NADH dehydrogenase [ubiquinone] 1 alpha subcomplex subunit 11 (NDUFA11) in Homo sapiens [Q86Y39] (entries 1 to 216 of 648)

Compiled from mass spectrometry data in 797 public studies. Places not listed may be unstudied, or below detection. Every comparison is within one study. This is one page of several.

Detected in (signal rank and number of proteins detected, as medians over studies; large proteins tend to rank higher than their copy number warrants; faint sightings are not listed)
right atrial appendage | rank 240 of 3900 (1 study)
soleus muscle | rank 290 of 4700 (2 studies, 250 to 340)
temporal cortex | rank 420 of 4800 (2 studies, 400 to 440)
left ventricle myocardium | rank 320 of 2700 (3 studies, 130 to 530)
right ventricle myocardium | rank 320 of 2600 (1 study)
heart left ventricle | rank 360 of 3100 (5 studies, 290 to 1400)
interventricular septum | rank 480 of 5400 (1 study)
left ventricle | rank 470 of 5000 (5 studies, 220 to 1000)
heart | rank 360 of 2800 (5 studies, 170 to 870)
skin tumor | rank 570 of 6500 (1 study)
myocardium | rank 400 of 2800 (1 study)
lens | rank 250 of 880 (2 studies, 220 to 280)
jejunal enterocytes | rank 710 of 6200 (1 study)
jejunal enteroids | rank 780 of 6700 (1 study)
brainstem | rank 610 of 4000 (1 study)
cardiac organoids | rank 720 of 5200 (2 studies, 310 to 1100)
anterior lens capsule | rank 760 of 5500 (1 study)
mobilized peripheral blood CD34+ cells | rank 980 of 8300 (1 study)
iPSC-derived endothelial cells | rank 880 of 6700 (1 study)
BT12 cells | rank 520 of 2400 (1 study)
KM12 cells | rank 900 of 6700 (1 study)
Merkel cell carcinoma xenograft tumor (Homo sapiens with Mus musculus) | rank 1200 of 11000 (1 study)
skeletal muscle | rank 520 of 2100 (16 studies, middle half 410 to 780)
intestinal organoid monolayers (Homo sapiens with microbial community) | rank 900 of 6300 (1 study)
jejunal mucosa | rank 1100 of 6400 (1 study)
kidney cortex | rank 910 of 4600 (2 studies, 740 to 1100)
differentiated neural progenitor cells | rank 1000 of 5900 (1 study)
entorhinal cortex | rank 930 of 4800 (1 study)
teratoma | rank 790 of 3400 (1 study)
neurons | rank 1000 of 5800 (1 study)
leukemic stem/progenitor cells | rank 1200 of 7800 (1 study)
IMR-90 cells | rank 1200 of 7500 (1 study)
patient-derived tumoroids | rank 1200 of 6600 (1 study)
bile duct | rank 990 of 4600 (1 study)
HEK293 Flp-In cells | rank 1300 of 8400 (1 study)
skeletal muscle fibers | rank 680 of 2200 (7 studies, 260 to 1100)
occipital cortex | rank 910 of 3800 (1 study)
LNCaP cells | rank 1200 of 6300 (5 studies, 730 to 1900)
left atrial appendage | rank 700 of 2200 (1 study)
substantia nigra | rank 850 of 3200 (4 studies, 530 to 1300)
left atrium | rank 1100 of 5300 (1 study)
CA1 region of hippocampus | rank 1100 of 5300 (1 study)
amygdala | rank 640 of 1700 (1 study)
BE(2)-C cells | rank 1300 of 7400 (1 study)
prostate tumor orthograft (Homo sapiens with Mus musculus) | rank 840 of 3000 (1 study)
iPSC-derived dopaminergic neurons | rank 1500 of 8800 (1 study)
liver metastasis | rank 1300 of 7000 (1 study)
double-positive cells | rank 1200 of 5800 (1 study)
iPSC-derived cardiomyocytes | rank 1300 of 6000 (7 studies, 630 to 2600)
prostate cancer organoids | rank 1400 of 7100 (1 study)
primary hepatocytes | rank 1200 of 4900 (3 studies, 910 to 1600)
kidney tubulointerstitium | rank 1400 of 6800 (1 study)
143B cells | rank 1200 of 4500 (1 study)
OV231 cells | rank 1500 of 7200 (1 study)
NCI-H660 cells | rank 1700 of 9500 (1 study)
cerebral cortex | rank 1300 of 5500 (5 studies, 640 to 2400)
CD8+ T cell clones | rank 940 of 2800 (1 study)
iPSC-derived microglia | rank 1400 of 6500 (3 studies, 1000 to 4000)
NUGC-4 cells | rank 860 of 2300 (1 study)
microglia | rank 1500 of 7200 (1 study)
PSN1 cells | rank 1700 of 8900 (1 study)
type 2 skeletal muscle fibers | rank 790 of 1900 (1 study)
occipital artery | rank 1200 of 4200 (1 study)
muscle-tendon tissue | rank 990 of 3000 (1 study)
rectal cancer | rank 1100 of 4000 (1 study)
type 1 skeletal muscle fibers | rank 790 of 1900 (1 study)
AML blasts | rank 1400 of 5800 (2 studies, 470 to 2300)
medulla oblongata | rank 990 of 2900 (1 study)
olfactory bulb | rank 1000 of 3000 (2 studies, 970 to 1100)
kidney | rank 1000 of 3200 (3 studies, 640 to 1600)
A375R cells | rank 1400 of 5600 (1 study)
MEG-01 cells | rank 1600 of 7300 (2 studies, 590 to 2600)
Purkinje cells | rank 1100 of 3400 (1 study)
CuFi-5 cells | rank 1200 of 3700 (1 study)
MV4-11 cells | rank 1600 of 6700 (5 studies, 860 to 3900)
HepG2 cells | rank 1600 of 6700 (17 studies, middle half 1400 to 2500)
adrenal gland | rank 1600 of 6300 (3 studies, 1100 to 2100)
perirhinal cortex | rank 1400 of 4900 (1 study)
skin organoid epidermis | rank 1700 of 7100 (1 study)
iPSC-derived macrophages | rank 1500 of 5300 (3 studies, 1100 to 2200)
GAMG cells | rank 1600 of 6600 (1 study)
premotor cortex | rank 1200 of 3700 (1 study)
MCF10A cells | rank 1700 of 7200 (5 studies, 940 to 4300)
H441 cells | rank 1800 of 7700 (2 studies, 1400 to 2200)
colorectal cancer organoids | rank 1600 of 6400 (1 study)
cerebellum | rank 1300 of 3700 (5 studies, 880 to 1500)
frontal cortex | rank 1300 of 3700 (3 studies, 800 to 1400)
motor cortex | rank 1100 of 3000 (1 study)
amniotic fluid cells | rank 1100 of 2700 (1 study)
skeletal muscle myotubes | rank 1200 of 3600 (1 study)
HEK293T cells (Homo sapiens with Severe acute respiratory syndrome coronavirus 2) | rank 1500 of 5200 (1 study)
dermal fibroblasts | rank 1600 of 5700 (6 studies, 900 to 3200)
thoracic aorta | rank 1800 of 6800 (1 study)
right atrium | rank 1600 of 5200 (2 studies, 1100 to 2000)
sperm | rank 1400 of 4500 (6 studies, 920 to 3400)
skin | rank 1200 of 3000 (5 studies, 980 to 2000)
glioblastoma primary cells | rank 1200 of 3200 (1 study)
Calu-3 cells (Homo sapiens with Severe acute respiratory syndrome coronavirus 2) | rank 1900 of 7400 (3 studies, 1200 to 2100)
valve interstitial cells | rank 1900 of 7600 (1 study)
olfactory mucosa | rank 1300 of 3300 (1 study)
parietal cortex | rank 1400 of 3700 (1 study)
HBLAK cells | rank 1100 of 2400 (1 study)
thyroid | rank 970 of 1900 (1 study)
cytotrophoblast progenitor cells | rank 1200 of 2900 (1 study)
MKN45 cells | rank 1100 of 2400 (1 study)
AMO-1 cells | rank 1600 of 5300 (1 study)
brain | rank 1600 of 4900 (4 studies, 660 to 4300)
Calu-3 cells | rank 2000 of 7400 (2 studies, 1800 to 2100)
temporal artery | rank 1500 of 4200 (1 study)
differentiated neurons | rank 1300 of 3200 (1 study)
HT-29 cells | rank 2100 of 8300 (4 studies, 1400 to 2800)
prefrontal cortex | rank 1600 of 5000 (2 studies, 670 to 2600)
colorectal tumor | rank 1800 of 6100 (3 studies, 1800 to 3400)
paraganglioma | rank 1400 of 3500 (1 study)
HFF-1 cells | rank 1700 of 5400 (3 studies, 1300 to 2400)
OVCAR-3 cells | rank 2200 of 8700 (2 studies, 2100 to 2300)
cardiac microtissue | rank 1400 of 3300 (1 study)
RPMI-8226 cells | rank 1900 of 6200 (2 studies, 1100 to 2600)
macrophages | rank 1400 of 3600 (2 studies, 970 to 1900)
telencephalic organoids | rank 1800 of 5900 (1 study)
colon cancer cells | rank 1900 of 6100 (1 study)
iPSC-derived neurons | rank 2000 of 6900 (5 studies, 1200 to 4000)
proximal tubular epithelial cells | rank 1900 of 6400 (1 study)
liver | rank 1700 of 4800 (14 studies, middle half 1100 to 2000)
H460 cells | rank 2000 of 6500 (1 study)
LS174T cells | rank 1900 of 6000 (1 study)
T-47D cells | rank 1700 of 4500 (2 studies, 1500 to 1900)
SK-MEL-2 cells | rank 2000 of 6600 (1 study)
hippocampal graft (Homo sapiens with Mus musculus) | rank 2200 of 7600 (1 study)
diffuse intrinsic pontine glioma cells | rank 1500 of 3300 (1 study)
sensorimotor cortex | rank 1400 of 3200 (1 study)
SK-N-BE(2)-C cells | rank 1700 of 4700 (1 study)
bronchial epithelial cells | rank 1600 of 3700 (1 study)
TT cells | rank 2300 of 8100 (1 study)
peripheral blood AML blasts | rank 1900 of 5500 (1 study)
colon goblet cells | rank 2100 of 6800 (1 study)
CD4+CCR6+ T cells | rank 1800 of 5000 (1 study)
Panc 10.05 cells | rank 1900 of 5500 (1 study)
organotypic epidermis | rank 2100 of 6700 (1 study)
iris | rank 1400 of 2800 (1 study)
K029A cells | rank 2100 of 6300 (1 study)
epidermis of skin equivalent | rank 1600 of 3700 (1 study)
OVSAHO cells | rank 1900 of 5000 (1 study)
intermediate monocytes | rank 1700 of 4100 (1 study)
DKFZ-BT66 cells | rank 2000 of 5700 (1 study)
T cells | rank 1700 of 4000 (3 studies, 1500 to 2800)
DLD-1 cells | rank 2500 of 8900 (3 studies, 1900 to 3700)
ileum | rank 1600 of 3500 (1 study)
cortical plate | rank 1400 of 2600 (1 study)
HUVEC | rank 2400 of 7500 (4 studies, 600 to 3100)
Ishikawa cells | rank 1700 of 3900 (1 study)
A2780 cells | rank 2300 of 7300 (3 studies, 1900 to 3500)
urinary bladder | rank 1500 of 3100 (2 studies, 900 to 2100)
HFE145 cells | rank 1300 of 2400 (1 study)
articular chondrocytes | rank 2300 of 7200 (1 study)
iPSC-derived cardiomyocyte differentiation culture | rank 1800 of 4400 (1 study)
HEK293T cells | rank 2200 of 6400 (23 studies, middle half 1800 to 3000)
A549-hACE2 cells | rank 2300 of 6700 (1 study)
adrenal medulla | rank 1400 of 2400 (1 study)
NB1 cells | rank 2500 of 8300 (2 studies, 890 to 4200)
peripheral blood leukemia cells | rank 2100 of 5600 (3 studies, 2000 to 2500)
pancreatic ductal adenocarcinoma xenograft (Homo sapiens with Mus musculus) | rank 1500 of 2800 (1 study)
pancreatic tumor epithelium | rank 1600 of 3200 (1 study)
ovarian tumor | rank 2400 of 7300 (3 studies, 1300 to 4300)
iPSC-derived midbrain dopaminergic neurons | rank 2300 of 6800 (2 studies, 2200 to 2400)
esophagus | rank 2200 of 6000 (1 study)
AC16 cells | rank 2200 of 6500 (2 studies, 1700 to 2800)
stem cell-derived cerebral organoids | rank 2100 of 5600 (1 study)
platelets | rank 1700 of 3800 (2 studies, 1500 to 1900)
hepatocytes | rank 1700 of 3700 (6 studies, 1200 to 2200)
DKFZ-BT40 cells | rank 2100 of 5600 (1 study)
HepaRG cells | rank 1400 of 2400 (1 study)
trophectoderm-like cells | rank 2600 of 8600 (1 study)
Huh7 cells | rank 2400 of 7500 (8 studies, middle half 1700 to 2700)
Caco-2 cells (Homo sapiens with Severe acute respiratory syndrome coronavirus 2) | rank 2400 of 7400 (1 study)
myotubes | rank 1700 of 3700 (2 studies, 930 to 2500)
A549-hACE2 cells (Homo sapiens with Severe acute respiratory syndrome coronavirus 2) | rank 2300 of 6700 (1 study)
A1847 cells | rank 1900 of 4400 (1 study)
colon mucosa | rank 1900 of 4600 (2 studies, 1800 to 2000)
kidney organoids | rank 1900 of 4200 (1 study)
granulosa cells | rank 1900 of 4600 (2 studies, 1500 to 2400)
chronic lymphocytic leukemia cells | rank 1800 of 3800 (3 studies, 1400 to 1800)
CHLA-266 cells | rank 1500 of 2700 (1 study)
MOLM-13 cells | rank 2500 of 7600 (2 studies, 1200 to 3900)
pancreatic cancer cells | rank 2400 of 7000 (2 studies, 1600 to 3300)
hippocampus | rank 1900 of 4200 (3 studies, 1600 to 2000)
Huh7 cells (Homo sapiens with Severe acute respiratory syndrome coronavirus 2) | rank 2500 of 7600 (1 study)
Caco-2 cells | rank 2500 of 7400 (1 study)
endothelial colony forming cells | rank 2700 of 8300 (1 study)
memory T cells | rank 2200 of 5500 (1 study)
T-REx-293 cells | rank 2500 of 7100 (2 studies, 2400 to 2500)
COR-L24 cells | rank 2700 of 8500 (1 study)
sputum | rank 1500 of 2600 (1 study)
frontal lobe | rank 1600 of 3000 (1 study)
middle temporal gyrus | rank 1700 of 3200 (1 study)
exocrine pancreas | rank 2300 of 5800 (2 studies, 1600 to 2900)
BT40 cells | rank 2000 of 4600 (1 study)
KYSE-270 cells | rank 2700 of 8300 (1 study)
peripheral blood leukocytes | rank 1900 of 4100 (1 study)
monocytes (Homo sapiens with Zika virus) | rank 1600 of 2800 (1 study)
colon | rank 2200 of 5600 (2 studies, 1300 to 3200)
cerebral organoids | rank 2500 of 6800 (5 studies, 890 to 3200)
NCI-H2030 cells | rank 2400 of 6200 (1 study)
prostate cancer cells | rank 2700 of 8400 (2 studies, 1900 to 3600)
U2OS cells | rank 2400 of 6500 (10 studies, middle half 1900 to 3500)
Ramos cells | rank 2200 of 5400 (4 studies, 1700 to 2600)
monocytes | rank 1600 of 2800 (1 study)
medulloblastoma | rank 2600 of 7200 (1 study)
adipocytes | rank 1700 of 3000 (1 study)
fibroblasts | rank 2400 of 6000 (4 studies, 1700 to 4500)
aortic endothelial cells | rank 2800 of 8600 (1 study)
neural progenitor cells | rank 2600 of 7300 (3 studies, 1400 to 4400)
CD34+ bone marrow cells | rank 2000 of 4100 (1 study)
293T cells | rank 2700 of 7600 (1 study)
OMM2.3 cells | rank 1800 of 3300 (1 study)
3D bone model | rank 1800 of 3300 (1 study)